# Proteins co-purifying with Hsf1 from heat-shocked Saccharomyces cerevisiae

Hsf1 is the yeast heat shock transcription factor. It drives expression of chaperones and other proteostasis genes when cells are stressed, and under normal conditions it is held in check by the chaperone Hsp70 with help from the J-protein Sis1. Hsf1 was immunoprecipitated from heat-shocked yeast cells and compared with a negative-control immunoprecipitation from cells given the same heat shock, to find proteins that specifically associate with Hsf1.

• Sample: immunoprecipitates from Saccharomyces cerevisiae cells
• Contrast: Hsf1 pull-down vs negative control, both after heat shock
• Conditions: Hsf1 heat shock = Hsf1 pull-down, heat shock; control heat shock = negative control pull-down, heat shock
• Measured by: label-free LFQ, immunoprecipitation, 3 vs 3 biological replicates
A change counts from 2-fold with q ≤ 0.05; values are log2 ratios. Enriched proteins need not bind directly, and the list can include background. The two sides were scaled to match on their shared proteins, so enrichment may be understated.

Of 335 proteins tested, 23 were enriched.

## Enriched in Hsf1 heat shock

| gene | description | log2 ratio | replicates agreeing | q |
| --- | --- | --- | --- | --- |
| HHF1 | Histone H4 | +3.7 | 3/3 | 0.001 |
| SSA4 | Heat shock protein SSA4 | +3.4 | 3/3 | 0.0005 |
| HTB2/HTB1 | Histone H2B.2 | +3.2 | 3/3 | 0.004 |
| GDE1 | Glycerophosphocholine phosphodiesterase GDE1 | +3.1 | 3/3 | 0.005 |
| NSR1 | Nuclear localization sequence-binding protein | +2.7 | 3/3 | 0.05 |
| PAF1 | RNA polymerase II-associated protein 1 | +2.3 | 3/3 | 0.04 |
| HSP26 | Heat shock protein 26 | +1.9 | 3/3 | 0.03 |
| SSA1 | Heat shock protein SSA1 | +1.7 | 3/3 | 0.05 |
| SSA2 | Heat shock protein SSA2 | +1.4 | 3/3 | 0.04 |

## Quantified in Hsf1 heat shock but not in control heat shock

| gene | name | replicates detected |
| --- | --- | --- |
| HSF1 | Heat shock transcription factor | 3/3 |
| SSA3 | Heat shock protein SSA3 | 3/3 |
| SGF73 | SAGA complex subunit SGF73 | 3/3 |
| RPS25A/RPS25B | Small ribosomal subunit protein eS25A | 3/3 |
| TRA1 | SAGA complex/NuA4 acetyltransferase complex subunit TRA1 | 3/3 |
| TAF10 | SAGA complex/transcription factor TFIID complex subunit TAF10 | 3/3 |
| SGF29 | SAGA complex subunit SGF29 | 3/3 |
| SPT7 | SAGA complex subunit SPT7 | 3/3 |
| TAF12 | SAGA complex/transcription factor TFIID complex subunit TAF12 | 3/3 |
| GCN5 | Histone acetyltransferase GCN5 | 3/3 |
| NOP56 | Nucleolar protein 56 | 3/3 |
| ARP4 | Actin-related protein 4 | 3/3 |
| SPT20 | SAGA complex subunit SPT20 | 3/3 |
| SRP40 | Suppressor protein SRP40 | 3/3 |

Several subunits of the SAGA coactivator complex (TRA1, SPT7, SPT20, SGF73, SGF29, GCN5, TAF10, TAF12) were detected only with Hsf1, which fits Hsf1 recruiting coactivators to heat shock genes. The Hsp70 chaperones SSA1 to SSA4 and the small heat shock protein HSP26 were also enriched, in line with Hsp70 binding to Hsf1. Histones H4 and H2B are probably co-purifying chromatin rather than direct partners, and a pull-down cannot tell direct from indirect association.